## SORT1 (VPS10 domain-containing protein), Gallus gallus [A0A1D5PNT8]

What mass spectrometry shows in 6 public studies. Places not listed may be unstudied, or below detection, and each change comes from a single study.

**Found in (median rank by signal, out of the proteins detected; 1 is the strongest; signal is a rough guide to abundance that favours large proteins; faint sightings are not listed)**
  brain; #2200 of 6300 (1 study)
  midbrain; #2400 of 5800 (1 study)
  chondrogenic micromass culture; #3500 of 5900 (1 study)
  bursa of Fabricius (Gallus gallus with Reticuloendotheliosis virus); #3500 of 5600 (1 study)
  liver; #3600 of 5300 (1 study)

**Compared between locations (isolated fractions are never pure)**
  migrasomes (collagen) vs cell body, in Gallus gallus embryo cells: 2.5-fold higher (n=3)
  migrasomes (trypsin) vs cell body, in Gallus gallus embryo cells: 2-fold higher (n=2)